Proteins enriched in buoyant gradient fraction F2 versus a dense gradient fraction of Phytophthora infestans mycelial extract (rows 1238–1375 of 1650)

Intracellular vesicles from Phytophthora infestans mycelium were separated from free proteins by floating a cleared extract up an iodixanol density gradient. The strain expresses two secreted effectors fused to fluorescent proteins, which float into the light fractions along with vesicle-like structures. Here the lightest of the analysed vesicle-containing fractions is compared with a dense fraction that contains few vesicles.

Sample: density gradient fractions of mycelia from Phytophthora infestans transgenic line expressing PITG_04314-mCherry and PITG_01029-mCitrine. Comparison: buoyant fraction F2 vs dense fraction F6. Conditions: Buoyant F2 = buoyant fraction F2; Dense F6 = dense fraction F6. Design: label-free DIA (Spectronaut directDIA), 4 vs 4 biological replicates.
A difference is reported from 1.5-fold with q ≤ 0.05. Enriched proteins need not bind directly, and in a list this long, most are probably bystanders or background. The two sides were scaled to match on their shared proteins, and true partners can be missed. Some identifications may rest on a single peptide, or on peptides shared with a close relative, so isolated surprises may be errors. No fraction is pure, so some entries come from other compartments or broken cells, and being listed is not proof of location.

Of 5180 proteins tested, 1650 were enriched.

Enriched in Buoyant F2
gene	protein name	fold
PITG_10031	lysosomal alpha-mannosidase, putative	4.1×
PITG_20350	D-amino acid dehydrogenase small subunit, putative	4.1×
PITG_03272	conserved hypothetical protein	4×
PITG_14593	conserved hypothetical protein	4×
PITG_05501	Non-selective Cation Channel-2 (NSCC2) Family	4×
PITG_16546	conserved hypothetical protein	4×
PITG_13301	H - or Na -translocating F-type, V-type and A-type ATPase (F-ATPase) Superfamily	4×
PITG_20288	conserved hypothetical protein	4×
PITG_14911	mitochondrial folate transporter/carrier, putative	4×
PITG_03827	conserved hypothetical protein	4×
PITG_02349	conserved hypothetical protein	4×
PITG_14634	1-(5-phosphoribosyl)-5-	4×
PITG_14765	GPI ethanolamine phosphate transferase, putative	4×
PITG_07200	conserved hypothetical protein	4×
PITG_19022	conserved hypothetical protein	4×
PITG_02268	conserved hypothetical protein	4×
PITG_02105	uracil phosphoribosyltransferase, putative	4×
PITG_02489	conserved hypothetical protein	4×
PITG_02205	conserved hypothetical protein	4×
PITG_17384	conserved hypothetical protein	4×
PITG_09599	2OG-Fe(II) oxygenase superfamily protein	3.9×
PITG_02277	cyclopropane-fatty-acyl-phospholipid synthase	3.9×
PITG_08602	conserved hypothetical protein	3.9×
PITG_13758	conserved hypothetical protein	3.9×
transcript=PITG_01029-mCitrine		3.9×
PITG_00020	conserved hypothetical protein	3.9×
PITG_14641	glutathione peroxidase, putative	3.9×
PITG_08817	conserved hypothetical protein	3.9×
PITG_14583	conserved hypothetical protein	3.9×
PITG_10218	glucan 1,3-beta-glucosidase, putative	3.9×
PITG_21378	protein disulfide-isomerase, putative	3.9×
PITG_18717	H/ACA ribonucleoprotein complex subunit 3	3.9×
PITG_20319	glycoside hydrolase, putative	3.9×
PITG_02968	choline dehydrogenase, putative	3.9×
PITG_00505	ubiquitin-conjugating enzyme E2, putative	3.9×
PITG_03992	ribulose-phosphate 3-epimerase	3.9×
PITG_04885	conserved hypothetical protein	3.9×
PITG_13986	trafficking protein particle complex subunit 3	3.9×
PITG_06677	conserved hypothetical protein	3.9×
PITG_03065	conserved hypothetical protein	3.9×
PITG_11729	conserved hypothetical protein	3.9×
PITG_05551	ribose-phosphate pyrophosphokinase, putative	3.8×
PITG_10850	hormone-sensitive lipase, putative	3.8×
PITG_05955	serine protease family S09X, putative	3.8×
PITG_09315	conserved hypothetical protein	3.8×
PITG_03339	conserved hypothetical protein	3.8×
PITG_17596	conserved hypothetical protein	3.8×
PITG_14743	conserved hypothetical protein	3.8×
PITG_03614	signal recognition particle receptor subunit alpha	3.8×
PITG_19557	putative dolichyl-diphosphooligosaccharide-protein glycosyltransferase 48kD subunit	3.8×
PITG_01315	conserved hypothetical protein	3.8×
PITG_05674	peroxisome assembly protein, putative	3.8×
PITG_17982	conserved hypothetical protein	3.8×
PITG_18632		3.8×
PITG_12811	conserved hypothetical protein	3.8×
PITG_11466	tubby-like protein	3.8×
PITG_06227	carbohydrate-binding protein, putative	3.7×
PITG_18354	succinate dehydrogenase flavoprotein subunit, mitochondrial precursor	3.7×
PITG_01417	serine/threonine-protein phosphatase PP2A	3.7×
PITG_19176	conserved hypothetical protein	3.7×
PITG_08701	conserved hypothetical protein	3.7×
PITG_10399	glycoside hydrolase, putative	3.7×
PITG_08082	cytochrome b5	3.7×
PITG_19676	conserved hypothetical protein	3.7×
PITG_02528	elongator complex protein, putative	3.7×
PITG_21397	ribose-phosphate pyrophosphokinase, putative	3.7×
PITG_13387	conserved hypothetical protein	3.7×
PITG_10051	conserved hypothetical protein	3.7×
PITG_01654	Delta(5) fatty acid desaturase, putative	3.7×
PITG_06876	putative dolichyl-phosphate beta-glucosyltransferase	3.7×
PITG_19886	sphingosine kinase, putative	3.7×
PITG_08129	folic acid synthesis protein fol1, putative	3.7×
PITG_00954	conserved hypothetical protein	3.7×
PITG_16067	conserved hypothetical protein	3.6×
PITG_10240	pirin, putative	3.6×
PITG_16814	conserved hypothetical protein	3.6×
PITG_03694	disulfide-isomerase, putative	3.6×
PITG_10029	hypothetical protein	3.6×
PITG_15392	leukotriene A-4 hydrolase-like protein	3.6×
PITG_06845	riboflavin kinase	3.6×
PITG_01818	homeodomain transcription factor, putative	3.6×
PITG_11117	conserved hypothetical protein	3.6×
PITG_03589	conserved hypothetical protein	3.6×
PITG_08195	conserved hypothetical protein	3.6×
PITG_06001	ATP-binding Cassette (ABC) superfamily	3.6×
PITG_14216	methylthioribose-1-phosphate isomerase, putative	3.6×
PITG_08408	conserved hypothetical protein	3.6×
PITG_03032	conserved hypothetical protein	3.6×
PITG_01937	myosin-like protein	3.6×
PITG_01262	protein kinase, putative	3.6×
PITG_13924	bifunctional aspartokinase/homoserine dehydrogenase, putative	3.6×
PITG_11592	serine protease family S15, putative	3.6×
PITG_01679	conserved hypothetical protein	3.6×
PITG_20374	conserved hypothetical protein	3.6×
PITG_05672	conserved hypothetical protein	3.6×
PITG_15630	conserved hypothetical protein	3.6×
PITG_17958	heme/steroid binding domain-containing protein, putative	3.6×
PITG_18053	dolichyl-diphosphooligosaccharide-protein glycosyltransferase subunit	3.6×
PITG_09768	dentin sialophosphoprotein-like protein	3.6×
PITG_01235	conserved hypothetical protein	3.6×
PITG_01103	phosphatidylinositol synthase (PIS)	3.6×
PITG_06849	conserved hypothetical protein	3.6×
PITG_01314	ubiquitin-specific protease, putative	3.6×
PITG_00045	myosin-like protein	3.6×
PITG_13651	conserved hypothetical protein	3.6×
PITG_01133	conserved hypothetical protein	3.5×
PITG_02762	protein kinase, putative	3.5×
PITG_08992	conserved hypothetical protein	3.5×
PITG_08016	vesicle-trafficking protein SEC22b, putative	3.5×
PITG_19737	3-mercaptopyruvate sulfurtransferase, putative	3.5×
PITG_06765	conserved hypothetical protein	3.5×
PITG_18707	glycerol-3-phosphate O-acyltransferase, putative	3.5×
PITG_12148	conserved hypothetical protein	3.5×
PITG_02529	protein kinase, putative	3.5×
PITG_19771	mitochondrial inner membrane protease subunit 1, putative	3.5×
PITG_10461	conserved hypothetical protein	3.5×
PITG_06557	cytochrome P450, putative	3.5×
PITG_03409	serine protease family S10, putative	3.5×
PITG_22057	conserved hypothetical protein	3.5×
PITG_21597	conserved hypothetical protein	3.5×
PITG_04831	regulator of chromosome condensation (RCC1)-like protein	3.4×
PITG_14816	conserved hypothetical protein	3.4×
PITG_06173	conserved hypothetical protein	3.4×
PITG_02229	conserved hypothetical protein	3.4×
PITG_15358	calreticulin precursor	3.4×
PITG_11459	conserved hypothetical protein	3.4×
PITG_10414	conserved hypothetical protein	3.4×
PITG_10063	omega-3 fatty acid desaturase, endoplasmic reticulum, putative	3.4×
PITG_11907	diphthine synthase	3.4×
PITG_18420	protein kinase, putative	3.4×
PITG_10154	conserved hypothetical protein	3.4×
PITG_21607	serine protease family S10, putative	3.4×
PITG_02582	C2 domain-containing protein, putative	3.4×
PITG_02854	aspartate-semialdehyde dehydrogenase, putative	3.4×
PITG_03836	conserved hypothetical protein	3.3×
PITG_01172	methionine-R-sulfoxide reductase	3.3×
PITG_06556	transmembrane protein, putative	3.3×
PITG_18067	RAC family serine/threonine-protein kinase	3.3×